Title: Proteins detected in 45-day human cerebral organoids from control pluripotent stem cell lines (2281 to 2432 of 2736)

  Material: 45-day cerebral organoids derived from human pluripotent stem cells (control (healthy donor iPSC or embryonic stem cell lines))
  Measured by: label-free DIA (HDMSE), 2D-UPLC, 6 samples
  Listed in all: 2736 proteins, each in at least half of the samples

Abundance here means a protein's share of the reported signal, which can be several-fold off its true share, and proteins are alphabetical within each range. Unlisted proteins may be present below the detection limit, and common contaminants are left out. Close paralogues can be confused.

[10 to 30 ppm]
ABCE1 (ATP-binding cassette sub-family E member 1); ACTL6B (Actin-like protein 6B); AGR2/AGR3 (Anterior gradient protein 2 homolog); ALDH1A3 (Retinaldehyde dehydrogenase 3); AMPH (Amphiphysin); ANKFY1 (Rabankyrin-5); ANKRD11 (Ankyrin repeat domain-containing protein 11); ANKRD12 (Ankyrin repeat domain-containing protein 12); APC2 (Adenomatous polyposis coli protein 2); APPL2 (DCC-interacting protein 13-beta); ARVCF (Splicing regulator ARVCF).
ASH1L (Histone-lysine N-methyltransferase ASH1L); ATAD1 (Outer mitochondrial transmembrane helix translocase); ATG2B (Autophagy-related protein 2 homolog B); ATP1A4 (Sodium/potassium-transporting ATPase subunit alpha-4); BUD31 (Protein BUD31 homolog); CAB39L (Calcium-binding protein 39-like); CASP8AP2 (CASP8-associated protein 2); CCDC112 (Coiled-coil domain-containing protein 112); CCDC124 (Coiled-coil domain-containing protein 124); CDC73 (Parafibromin); CDH11 (Cadherin-11).
CDKL3 (Cyclin-dependent kinase-like 3); CEP295 (Centrosomal protein of 295 kDa); CGNL1 (Cingulin-like protein 1); CHAMP1 (Chromosome alignment-maintaining phosphoprotein 1); CHMP2A (Charged multivesicular body protein 2a); CHMP6 (Charged multivesicular body protein 6); CIRBP (Cold-inducible RNA-binding protein); CMYA5 (Cardiomyopathy-associated protein 5); CNGA3 (Cyclic nucleotide-gated channel alpha-3); CRBN (Protein cereblon); CRNKL1 (Crooked neck-like protein 1).
DAAM2 (Disheveled-associated activator of morphogenesis 2); DDX18 (ATP-dependent RNA helicase DDX18); DENND5A (DENN domain-containing protein 5A); DGKB (Diacylglycerol kinase beta); DNAJC3 (DnaJ homolog subfamily C member 3); DST (Dystonin); ENDOD1 (Endonuclease domain-containing 1 protein); EPPK1 (Epiplakin); ERO1B (ERO1-like protein beta); ESRP1 (Epithelial splicing regulatory protein 1); FAU (Ubiquitin-like FUBI-ribosomal protein eS30 fusion protein).
FBL (rRNA 2'-O-methyltransferase fibrillarin); FBXL20 (F-box/LRR-repeat protein 20); FCHSD1 (F-BAR and double SH3 domains protein 1); FIS1 (Mitochondrial fission 1 protein); FKBP1A (Peptidyl-prolyl cis-trans isomerase FKBP1A); GLRX5 (Glutaredoxin-related protein 5, mitochondrial); GPM6A (Neuronal membrane glycoprotein M6-a); GPT/GPT2 (Alanine aminotransferase 1); GSTA2/GSTA1/GSTA5 (Glutathione S-transferase A2); GUK1 (Guanylate kinase); HDDC2 (5'-deoxynucleotidase HDDC2).
HECTD2 (Probable E3 ubiquitin-protein ligase HECTD2); HELZ (Probable helicase with zinc finger domain); HIP1 (Huntingtin-interacting protein 1); HKDC1 (Hexokinase HKDC1); HLA-B (HLA class I histocompatibility antigen, B alpha chain); HPCAL4 (Hippocalcin-like protein 4); HYDIN (Hydrocephalus-inducing protein homolog); IDS (Iduronate 2-sulfatase); INPPL1 (Phosphatidylinositol 3,4,5-trisphosphate 5-phosphatase 2); IQCA1L (IQ and AAA domain-containing protein 1-like); IRF2BPL (Probable E3 ubiquitin-protein ligase IRF2BPL).
KIF3B (Kinesin-like protein KIF3B); LAMTOR1 (Ragulator complex protein LAMTOR1); LEMD2 (LEM domain-containing protein 2); MAG (Myelin-associated glycoprotein); MAP3K9 (Mitogen-activated protein kinase kinase kinase 9); MAPRE2 (Microtubule-associated protein RP/EB family member 2); MAVS (Mitochondrial antiviral-signaling protein); MBTPS1 (Membrane-bound transcription factor site-1 protease); MEIOC (Meiosis-specific coiled-coil domain-containing protein MEIOC); MFAP1 (Microfibrillar-associated protein 1); MLST8 (Target of rapamycin complex subunit LST8).
MROH8 (Protein MROH8); MRPL37 (Large ribosomal subunit protein mL37); MRPL46 (Large ribosomal subunit protein mL46); MTAP (S-methyl-5'-thioadenosine phosphorylase); MTCL1 (Microtubule cross-linking factor 1); MYL4 (Myosin light chain 4); MYO1A (Unconventional myosin-Ia); NDRG3 (Protein NDRG3); NF1 (Neurofibromin); NNT (NAD(P) transhydrogenase, mitochondrial); NUP50 (Nuclear pore complex protein Nup50).
NUP98 (Nuclear pore complex protein Nup98-Nup96); PALLD (Palladin); PANX1 (Pannexin-1); PCCA (Propionyl-CoA carboxylase alpha chain, mitochondrial); PCDHGB1/PCDHGB4/PCDHGB7/… (Protocadherin gamma-B1); PCK2/PCK1 (Phosphoenolpyruvate carboxykinase [GTP], mitochondrial); PDCL3 (Phosducin-like protein 3); PGAM2 (Phosphoglycerate mutase 2); PHACTR4 (Phosphatase and actin regulator 4); PHLDB1 (Pleckstrin homology-like domain family B member 1); PMPCB (Mitochondrial-processing peptidase subunit beta).
PNPLA8 (Calcium-independent phospholipase A2-gamma); POU2F1/POU2F2/POU2F3 (POU domain, class 2, transcription factor 1); PQBP1 (Polyglutamine-binding protein 1); PTPA (Serine/threonine-protein phosphatase 2A activator); RCC1 (Regulator of chromosome condensation); RFC4 (Replication factor C subunit 4); RNF20 (E3 ubiquitin-protein ligase BRE1A); RPL18 (Large ribosomal subunit protein eL18); RPS6KB2 (Ribosomal protein S6 kinase beta-2); SART3 (Spliceosome associated factor 3, U4/U6 recycling protein); SCFD1 (Sec1 family domain-containing protein 1).
SEC24C (Protein transport protein Sec24C); SEPTIN10 (Septin-10); SHPK (Sedoheptulokinase); SIL1 (Nucleotide exchange factor SIL1); SLIT1 (Slit homolog 1 protein); SNRPN/SNRPB (Small nuclear ribonucleoprotein-associated protein N); SNX8 (Sorting nexin-8); SPMIP7 (Protein SPMIP7); SRSF5 (Serine/arginine-rich splicing factor 5); STRN (Striatin); STRN3 (Striatin-3).
SUMO2/SUMO3/SUMO4 (Small ubiquitin-related modifier 2); SUN2 (SUN domain-containing protein 2); SUPT16H (FACT complex subunit SPT16); SUPT5H (Transcription elongation factor SPT5); SYAP1 (Synapse-associated protein 1); SYNE1 (Nesprin-1); SYNJ2BP (Synaptojanin-2-binding protein); THSD7B (Thrombospondin type-1 domain-containing protein 7B); TNS2 (Tensin-2); TRIM21 (E3 ubiquitin-protein ligase TRIM21); TUBGCP4 (Gamma-tubulin complex component 4).
TWF2 (Twinfilin-2); UQCRFS1P1 (Putative cytochrome b-c1 complex subunit Rieske-like protein 1); VEZT (Vezatin); WDR77 (Methylosome protein WDR77); YKT6 (Synaptobrevin homolog YKT6); ZCCHC8 (Zinc finger CCHC domain-containing protein 8); ZNF24 (Zinc finger protein 24); ZNF469 (Zinc finger protein 469).

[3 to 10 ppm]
ATP2B2 (Plasma membrane calcium-transporting ATPase 2); EIF4G3 (Eukaryotic translation initiation factor 4 gamma 3); FASTKD2 (FAST kinase domain-containing protein 2, mitochondrial); GOLGA1 (Golgin subfamily A member 1); METTL21C (Protein-lysine methyltransferase METTL21C); MRPS22 (Small ribosomal subunit protein mS22); OXCT2 (Succinyl-CoA:3-ketoacid coenzyme A transferase 2, mitochondrial); PPP1R12B (Protein phosphatase 1 regulatory subunit 12B); SZT2 (KICSTOR complex protein SZT2); TIMMDC1 (Complex I assembly factor TIMMDC1, mitochondrial).
TRIM56 (E3 ubiquitin-protein ligase TRIM56); ZNF540 (Zinc finger protein 540).